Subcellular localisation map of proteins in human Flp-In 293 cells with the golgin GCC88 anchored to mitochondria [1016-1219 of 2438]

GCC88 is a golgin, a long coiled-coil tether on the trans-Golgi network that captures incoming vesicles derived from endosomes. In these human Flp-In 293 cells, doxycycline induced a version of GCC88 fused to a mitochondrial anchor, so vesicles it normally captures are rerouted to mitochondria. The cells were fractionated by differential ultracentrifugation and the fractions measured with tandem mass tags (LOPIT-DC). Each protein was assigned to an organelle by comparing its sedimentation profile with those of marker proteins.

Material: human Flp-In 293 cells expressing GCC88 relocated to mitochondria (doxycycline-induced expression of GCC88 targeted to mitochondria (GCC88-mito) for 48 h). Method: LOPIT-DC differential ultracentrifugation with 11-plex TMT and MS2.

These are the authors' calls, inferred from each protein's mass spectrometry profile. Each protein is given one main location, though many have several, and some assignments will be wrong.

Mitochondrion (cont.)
{"symbol": "HINT2", "name": "Adenosine 5'-monophosphoramidase HINT2", "note": ""}
{"symbol": "HMGCL", "name": "Hydroxymethylglutaryl-CoA lyase, mitochondrial", "note": ""}
{"symbol": "HSCB", "name": "Iron-sulfur cluster co-chaperone protein HscB", "note": ""}
{"symbol": "HSD17B8", "name": "(3R)-3-hydroxyacyl-CoA dehydrogenase", "note": ""}
{"symbol": "HSDL1", "name": "Inactive hydroxysteroid dehydrogenase-like protein 1", "note": ""}
{"symbol": "HSDL2", "name": "Hydroxysteroid dehydrogenase-like protein 2", "note": ""}
{"symbol": "HSPE1", "name": "10 kDa heat shock protein, mitochondrial", "note": ""}
{"symbol": "HTRA2", "name": "Serine protease HTRA2, mitochondrial", "note": ""}
{"symbol": "IARS2", "name": "Isoleucine--tRNA ligase, mitochondrial", "note": ""}
{"symbol": "IBA57", "name": "Iron-sulfur cluster assembly factor IBA57, mitochondrial", "note": ""}
{"symbol": "IDH2", "name": "Isocitrate dehydrogenase [NADP], mitochondrial", "note": ""}
{"symbol": "IDH3A", "name": "Isocitrate dehydrogenase [NAD] subunit alpha, mitochondrial", "note": ""}
{"symbol": "IDH3B", "name": "Isocitrate dehydrogenase [NAD] subunit beta, mitochondrial", "note": ""}
{"symbol": "IDH3G", "name": "Isocitrate dehydrogenase [NAD] subunit gamma, mitochondrial", "note": ""}
{"symbol": "ISCA1", "name": "Iron-sulfur cluster assembly 1 homolog, mitochondrial", "note": ""}
{"symbol": "ISCA2", "name": "Iron-sulfur cluster assembly 2 homolog, mitochondrial", "note": ""}
{"symbol": "ISCU", "name": "Iron-sulfur cluster assembly enzyme ISCU", "note": ""}
{"symbol": "ISOC2", "name": "Isochorismatase domain-containing protein 2", "note": "annotated in UniProt as cytoplasm and nucleus"}
{"symbol": "IVD", "name": "Isovaleryl-CoA dehydrogenase, mitochondrial", "note": ""}
{"symbol": "KGD4", "name": "Alpha-ketoglutarate dehydrogenase component 4", "note": ""}
{"symbol": "L2HGDH", "name": "L-2-hydroxyglutarate dehydrogenase, mitochondrial", "note": ""}
{"symbol": "LACTB", "name": "Serine beta-lactamase-like protein LACTB, mitochondrial", "note": ""}
{"symbol": "LAP3", "name": "Cytosol aminopeptidase", "note": "annotated in UniProt as cytoplasm"}
{"symbol": "LARS2", "name": "Leucine--tRNA ligase, mitochondrial", "note": ""}
{"symbol": "LETM1", "name": "Mitochondrial proton/calcium exchanger protein", "note": ""}
{"symbol": "LETMD1", "name": "LETM1 domain-containing protein 1", "note": ""}
{"symbol": "LYRM2", "name": "LYR motif-containing protein 2", "note": ""}
{"symbol": "LYRM4", "name": "LYR motif-containing protein 4", "note": ""}
{"symbol": "LYRM7", "name": "Complex III assembly factor LYRM7", "note": ""}
{"symbol": "MACROD1", "name": "ADP-ribose glycohydrolase MACROD1", "note": "annotated in UniProt as nucleus"}
{"symbol": "MAIP1", "name": "m-AAA protease-interacting protein 1, mitochondrial", "note": ""}
{"symbol": "MALSU1", "name": "Mitochondrial assembly of ribosomal large subunit protein 1", "note": ""}
{"symbol": "MAOA", "name": "Amine oxidase [flavin-containing] A", "note": ""}
{"symbol": "MARS2", "name": "Methionine--tRNA ligase, mitochondrial", "note": ""}
{"symbol": "MAVS", "name": "Mitochondrial antiviral-signaling protein", "note": ""}
{"symbol": "MCAT", "name": "Malonyl-CoA-acyl carrier protein transacylase, mitochondrial", "note": ""}
{"symbol": "MCU", "name": "Calcium uniporter protein, mitochondrial", "note": ""}
{"symbol": "MCUB", "name": "Calcium uniporter regulatory subunit MCUb, mitochondrial", "note": ""}
{"symbol": "MCUR1", "name": "Mitochondrial calcium uniporter regulator 1", "note": ""}
{"symbol": "MDH2", "name": "Malate dehydrogenase, mitochondrial", "note": ""}
{"symbol": "ME2", "name": "NAD-dependent malic enzyme, mitochondrial", "note": ""}
{"symbol": "MECR", "name": "Enoyl-[acyl-carrier-protein] reductase, mitochondrial", "note": ""}
{"symbol": "METTL15", "name": "12S rRNA N(4)-cytidine methyltransferase METTL15", "note": ""}
{"symbol": "METTL17", "name": "Ribosome assembly protein METTL17, mitochondrial", "note": ""}
{"symbol": "METTL8", "name": "tRNA N(3)-cytidine methyltransferase METTL8, mitochondrial", "note": ""}
{"symbol": "MFF", "name": "Mitochondrial fission factor", "note": ""}
{"symbol": "MFN1", "name": "Mitofusin-1", "note": ""}
{"symbol": "MFN2", "name": "Mitofusin-2", "note": ""}
{"symbol": "MGARP", "name": "Protein MGARP", "note": ""}
{"symbol": "MGME1", "name": "Mitochondrial genome maintenance exonuclease 1", "note": ""}
{"symbol": "MGST3", "name": "Glutathione S-transferase 3, mitochondrial", "note": ""}
{"symbol": "MICOS13", "name": "MICOS complex subunit MIC13", "note": ""}
{"symbol": "MICU1", "name": "Calcium uptake protein 1, mitochondrial", "note": ""}
{"symbol": "MICU2", "name": "Calcium uptake protein 2, mitochondrial", "note": ""}
{"symbol": "MIEF1", "name": "Mitochondrial ribosome and complex I assembly factor AltMIEF1", "note": ""}
{"symbol": "MIGA1", "name": "Mitoguardin 1", "note": ""}
{"symbol": "MIPEP", "name": "Mitochondrial intermediate peptidase", "note": ""}
{"symbol": "MIX23", "name": "Protein MIX23", "note": ""}
{"symbol": "MLYCD", "name": "Malonyl-CoA decarboxylase, mitochondrial", "note": ""}
{"symbol": "MMAB", "name": "Corrinoid adenosyltransferase MMAB", "note": ""}
{"symbol": "MMUT", "name": "Methylmalonyl-CoA mutase, mitochondrial", "note": ""}
{"symbol": "MOCS1", "name": "Molybdenum cofactor biosynthesis protein 1", "note": ""}
{"symbol": "MPC2", "name": "Mitochondrial pyruvate carrier 2", "note": ""}
{"symbol": "MPST", "name": "3-mercaptopyruvate sulfurtransferase", "note": ""}
{"symbol": "MPV17L2", "name": "Mpv17-like protein 2", "note": ""}
{"symbol": "MRM1", "name": "rRNA methyltransferase 1, mitochondrial", "note": ""}
{"symbol": "MRM2", "name": "rRNA methyltransferase 2, mitochondrial", "note": ""}
{"symbol": "MRM3", "name": "rRNA methyltransferase 3, mitochondrial", "note": ""}
{"symbol": "MRPL1", "name": "Large ribosomal subunit protein uL1m", "note": ""}
{"symbol": "MRPL10", "name": "Large ribosomal subunit protein uL10m", "note": ""}
{"symbol": "MRPL11", "name": "Large ribosomal subunit protein uL11m", "note": ""}
{"symbol": "MRPL13", "name": "Large ribosomal subunit protein uL13m", "note": ""}
{"symbol": "MRPL14", "name": "Large ribosomal subunit protein uL14m", "note": ""}
{"symbol": "MRPL15", "name": "Large ribosomal subunit protein uL15m", "note": ""}
{"symbol": "MRPL16", "name": "Large ribosomal subunit protein uL16m", "note": ""}
{"symbol": "MRPL17", "name": "Large ribosomal subunit protein bL17m", "note": ""}
{"symbol": "MRPL18", "name": "Large ribosomal subunit protein uL18m", "note": ""}
{"symbol": "MRPL19", "name": "Large ribosomal subunit protein bL19m", "note": ""}
{"symbol": "MRPL2", "name": "Large ribosomal subunit protein uL2m", "note": ""}
{"symbol": "MRPL20", "name": "Large ribosomal subunit protein bL20m", "note": ""}
{"symbol": "MRPL21", "name": "Large ribosomal subunit protein bL21m", "note": ""}
{"symbol": "MRPL22", "name": "Large ribosomal subunit protein uL22m", "note": ""}
{"symbol": "MRPL23", "name": "Large ribosomal subunit protein uL23m", "note": ""}
{"symbol": "MRPL24", "name": "Large ribosomal subunit protein uL24m", "note": ""}
{"symbol": "MRPL27", "name": "Large ribosomal subunit protein bL27m", "note": ""}
{"symbol": "MRPL28", "name": "Large ribosomal subunit protein bL28m", "note": ""}
{"symbol": "MRPL3", "name": "Large ribosomal subunit protein uL3m", "note": ""}
{"symbol": "MRPL30", "name": "Large ribosomal subunit protein uL30m", "note": ""}
{"symbol": "MRPL32", "name": "Large ribosomal subunit protein bL32m", "note": ""}
{"symbol": "MRPL33", "name": "Large ribosomal subunit protein bL33m", "note": ""}
{"symbol": "MRPL34", "name": "Large ribosomal subunit protein bL34m", "note": ""}
{"symbol": "MRPL37", "name": "Large ribosomal subunit protein mL37", "note": ""}
{"symbol": "MRPL38", "name": "Large ribosomal subunit protein mL38", "note": ""}
{"symbol": "MRPL39", "name": "Large ribosomal subunit protein mL39", "note": ""}
{"symbol": "MRPL4", "name": "Large ribosomal subunit protein uL4m", "note": ""}
{"symbol": "MRPL40", "name": "Large ribosomal subunit protein mL40", "note": ""}
{"symbol": "MRPL41", "name": "Large ribosomal subunit protein mL41", "note": ""}
{"symbol": "MRPL42", "name": "Large ribosomal subunit protein mL42", "note": ""}
{"symbol": "MRPL43", "name": "Large ribosomal subunit protein mL43", "note": ""}
{"symbol": "MRPL44", "name": "Large ribosomal subunit protein mL44", "note": ""}
{"symbol": "MRPL45", "name": "Large ribosomal subunit protein mL45", "note": ""}
{"symbol": "MRPL46", "name": "Large ribosomal subunit protein mL46", "note": ""}
{"symbol": "MRPL47", "name": "Large ribosomal subunit protein uL29m", "note": ""}
{"symbol": "MRPL48", "name": "Large ribosomal subunit protein mL48", "note": ""}
{"symbol": "MRPL49", "name": "Large ribosomal subunit protein mL49", "note": ""}
{"symbol": "MRPL50", "name": "Large ribosomal subunit protein mL50", "note": ""}
{"symbol": "MRPL51", "name": "Large ribosomal subunit protein mL51", "note": ""}
{"symbol": "MRPL52", "name": "Large ribosomal subunit protein mL52", "note": ""}
{"symbol": "MRPL53", "name": "Large ribosomal subunit protein mL53", "note": ""}
{"symbol": "MRPL55", "name": "Large ribosomal subunit protein mL55", "note": ""}
{"symbol": "MRPL57", "name": "Large ribosomal subunit protein mL63", "note": ""}
{"symbol": "MRPL58", "name": "Large ribosomal subunit protein mL62", "note": ""}
{"symbol": "MRPL9", "name": "Large ribosomal subunit protein bL9m", "note": ""}
{"symbol": "MRPS10", "name": "Small ribosomal subunit protein uS10m", "note": ""}
{"symbol": "MRPS11", "name": "Small ribosomal subunit protein uS11m", "note": ""}
{"symbol": "MRPS12", "name": "Small ribosomal subunit protein uS12m", "note": ""}
{"symbol": "MRPS14", "name": "Small ribosomal subunit protein uS14m", "note": ""}
{"symbol": "MRPS15", "name": "Small ribosomal subunit protein uS15m", "note": ""}
{"symbol": "MRPS16", "name": "Small ribosomal subunit protein bS16m", "note": ""}
{"symbol": "MRPS17", "name": "Small ribosomal subunit protein uS17m", "note": ""}
{"symbol": "MRPS18A", "name": "Large ribosomal subunit protein mL66", "note": ""}
{"symbol": "MRPS18B", "name": "Small ribosomal subunit protein mS40", "note": ""}
{"symbol": "MRPS18C", "name": "Small ribosomal subunit protein bS18m", "note": ""}
{"symbol": "MRPS2", "name": "Small ribosomal subunit protein uS2m", "note": ""}
{"symbol": "MRPS21", "name": "Small ribosomal subunit protein bS21m", "note": ""}
{"symbol": "MRPS22", "name": "Small ribosomal subunit protein mS22", "note": ""}
{"symbol": "MRPS23", "name": "Small ribosomal subunit protein mS23", "note": ""}
{"symbol": "MRPS24", "name": "Small ribosomal subunit protein uS3m", "note": ""}
{"symbol": "MRPS25", "name": "Small ribosomal subunit protein mS25", "note": ""}
{"symbol": "MRPS26", "name": "Small ribosomal subunit protein mS26", "note": ""}
{"symbol": "MRPS27", "name": "Small ribosomal subunit protein mS27", "note": ""}
{"symbol": "MRPS28", "name": "Small ribosomal subunit protein bS1m", "note": ""}
{"symbol": "MRPS30", "name": "Large ribosomal subunit protein mL65", "note": ""}
{"symbol": "MRPS31", "name": "Small ribosomal subunit protein mS31", "note": ""}
{"symbol": "MRPS33", "name": "Small ribosomal subunit protein mS33", "note": ""}
{"symbol": "MRPS34", "name": "Small ribosomal subunit protein mS34", "note": ""}
{"symbol": "MRPS35", "name": "Small ribosomal subunit protein mS35", "note": ""}
{"symbol": "MRPS5", "name": "Small ribosomal subunit protein uS5m", "note": ""}
{"symbol": "MRPS6", "name": "Small ribosomal subunit protein bS6m", "note": ""}
{"symbol": "MRPS7", "name": "Small ribosomal subunit protein uS7m", "note": ""}
{"symbol": "MRPS9", "name": "Small ribosomal subunit protein uS9m", "note": ""}
{"symbol": "MRRF", "name": "Ribosome-recycling factor, mitochondrial", "note": ""}
{"symbol": "MRS2", "name": "Magnesium transporter MRS2 homolog, mitochondrial", "note": ""}
{"symbol": "MSRB2", "name": "Methionine-R-sulfoxide reductase B2, mitochondrial", "note": ""}
{"symbol": "MT-CO2", "name": "Cytochrome c oxidase subunit 2", "note": ""}
{"symbol": "MT-ND5", "name": "NADH-ubiquinone oxidoreductase chain 5", "note": ""}
{"symbol": "MTCH1", "name": "Mitochondrial carrier homolog 1", "note": ""}
{"symbol": "MTCH2", "name": "Mitochondrial carrier homolog 2", "note": ""}
{"symbol": "MTERF2", "name": "Transcription termination factor 2, mitochondrial", "note": ""}
{"symbol": "MTERF3", "name": "Transcription termination factor 3, mitochondrial", "note": ""}
{"symbol": "MTERF4", "name": "Transcription termination factor 4, mitochondrial", "note": ""}
{"symbol": "MTFP1", "name": "Mitochondrial fission process protein 1", "note": ""}
{"symbol": "MTFR1L", "name": "Mitochondrial fission regulator 1-like", "note": ""}
{"symbol": "MTG1", "name": "Mitochondrial ribosome-associated GTPase 1", "note": ""}
{"symbol": "MTG2", "name": "Mitochondrial ribosome-associated GTPase 2", "note": ""}
{"symbol": "MTHFD2", "name": "Bifunctional methylenetetrahydrofolate dehydrogenase/cyclohydrolase, mitochondrial", "note": ""}
{"symbol": "MTIF2", "name": "Translation initiation factor IF-2, mitochondrial", "note": ""}
{"symbol": "MTIF3", "name": "Translation initiation factor IF-3, mitochondrial", "note": ""}
{"symbol": "MTNAP1", "name": "Mitochondrial nucleoid-associated protein 1", "note": ""}
{"symbol": "MTO1", "name": "5-taurinomethyluridine-[tRNA] synthase subunit MTO1, mitochondrial", "note": ""}
{"symbol": "MTPAP", "name": "Poly(A) RNA polymerase, mitochondrial", "note": ""}
{"symbol": "MTRF1", "name": "Peptide chain release factor 1, mitochondrial", "note": ""}
{"symbol": "MTRF1L", "name": "Peptide chain release factor 1-like, mitochondrial", "note": ""}
{"symbol": "MTX1", "name": "Metaxin-1", "note": ""}
{"symbol": "MTX2", "name": "Metaxin-2", "note": ""}
{"symbol": "MTX3", "name": "Metaxin-3", "note": ""}
{"symbol": "MUL1", "name": "Mitochondrial ubiquitin ligase activator of NFKB 1", "note": ""}
{"symbol": "MYH16", "name": "Putative uncharacterized protein MYH16", "note": ""}
{"symbol": "MYO19", "name": "Unconventional myosin-XIX", "note": ""}
{"symbol": "NADK2", "name": "NAD kinase 2, mitochondrial", "note": ""}
{"symbol": "NARS2", "name": "Asparaginyl-tRNA synthetase", "note": ""}
{"symbol": "NCBP2AS2", "name": "Protein NCBP2AS2", "note": ""}
{"symbol": "NDUFA10", "name": "NADH dehydrogenase [ubiquinone] 1 alpha subcomplex subunit 10, mitochondrial", "note": ""}
{"symbol": "NDUFA11", "name": "NADH dehydrogenase [ubiquinone] 1 alpha subcomplex subunit 11", "note": ""}
{"symbol": "NDUFA12", "name": "NADH dehydrogenase [ubiquinone] 1 alpha subcomplex subunit 12", "note": ""}
{"symbol": "NDUFA13", "name": "NADH dehydrogenase [ubiquinone] 1 alpha subcomplex subunit 13", "note": ""}
{"symbol": "NDUFA2", "name": "NADH dehydrogenase [ubiquinone] 1 alpha subcomplex subunit 2", "note": ""}
{"symbol": "NDUFA3", "name": "NADH dehydrogenase [ubiquinone] 1 alpha subcomplex subunit 3", "note": ""}
{"symbol": "NDUFA4", "name": "Cytochrome c oxidase subunit NDUFA4", "note": ""}
{"symbol": "NDUFA5", "name": "NADH dehydrogenase [ubiquinone] 1 alpha subcomplex subunit 5", "note": ""}
{"symbol": "NDUFA6", "name": "NADH dehydrogenase [ubiquinone] 1 alpha subcomplex subunit 6", "note": ""}
{"symbol": "NDUFA7", "name": "NADH dehydrogenase [ubiquinone] 1 alpha subcomplex subunit 7", "note": ""}
{"symbol": "NDUFA8", "name": "NADH dehydrogenase [ubiquinone] 1 alpha subcomplex subunit 8", "note": ""}
{"symbol": "NDUFA9", "name": "NADH dehydrogenase [ubiquinone] 1 alpha subcomplex subunit 9, mitochondrial", "note": ""}
{"symbol": "NDUFAB1", "name": "Acyl carrier protein, mitochondrial", "note": ""}
{"symbol": "NDUFAF1", "name": "Complex I intermediate-associated protein 30, mitochondrial", "note": ""}
{"symbol": "NDUFAF2", "name": "NADH dehydrogenase [ubiquinone] 1 alpha subcomplex assembly factor 2", "note": ""}
{"symbol": "NDUFAF3", "name": "NADH dehydrogenase [ubiquinone] 1 alpha subcomplex assembly factor 3", "note": ""}
{"symbol": "NDUFAF4", "name": "NADH dehydrogenase [ubiquinone] 1 alpha subcomplex assembly factor 4", "note": ""}
{"symbol": "NDUFAF7", "name": "Protein arginine methyltransferase NDUFAF7, mitochondrial", "note": ""}
{"symbol": "NDUFB1", "name": "NADH dehydrogenase [ubiquinone] 1 beta subcomplex subunit 1", "note": ""}
{"symbol": "NDUFB10", "name": "NADH dehydrogenase [ubiquinone] 1 beta subcomplex subunit 10", "note": ""}
{"symbol": "NDUFB11", "name": "NADH dehydrogenase [ubiquinone] 1 beta subcomplex subunit 11, mitochondrial", "note": ""}
{"symbol": "NDUFB4", "name": "NADH dehydrogenase [ubiquinone] 1 beta subcomplex subunit 4", "note": ""}
{"symbol": "NDUFB5", "name": "NADH dehydrogenase [ubiquinone] 1 beta subcomplex subunit 5, mitochondrial", "note": ""}
{"symbol": "NDUFB6", "name": "NADH dehydrogenase [ubiquinone] 1 beta subcomplex subunit 6", "note": ""}
{"symbol": "NDUFB7", "name": "NADH dehydrogenase [ubiquinone] 1 beta subcomplex subunit 7", "note": ""}
{"symbol": "NDUFB8", "name": "NADH dehydrogenase [ubiquinone] 1 beta subcomplex subunit 8, mitochondrial", "note": ""}
{"symbol": "NDUFB9", "name": "NADH dehydrogenase [ubiquinone] 1 beta subcomplex subunit 9", "note": ""}
{"symbol": "NDUFC1", "name": "NADH dehydrogenase [ubiquinone] 1 subunit C1, mitochondrial", "note": ""}
{"symbol": "NDUFC2", "name": "NADH dehydrogenase [ubiquinone] 1 subunit C2", "note": ""}
{"symbol": "NDUFS1", "name": "NADH-ubiquinone oxidoreductase 75 kDa subunit, mitochondrial", "note": ""}
{"symbol": "NDUFS2", "name": "NADH dehydrogenase [ubiquinone] iron-sulfur protein 2, mitochondrial", "note": ""}
{"symbol": "NDUFS3", "name": "NADH dehydrogenase [ubiquinone] iron-sulfur protein 3, mitochondrial", "note": ""}